F1F0 ATP synthase assembly protein Atp10 (NCU02705) in Neurospora crassa [Q7SH24]

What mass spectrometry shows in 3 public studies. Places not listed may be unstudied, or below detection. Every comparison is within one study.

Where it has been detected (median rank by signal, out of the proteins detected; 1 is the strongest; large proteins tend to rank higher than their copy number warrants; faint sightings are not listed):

mycelium | rank 1800 of 3600 (1 study)
cultured cells | rank 1800 of 3200 (2 studies, 1500 to 2100)
conidia | rank 1900 of 3600 (1 study)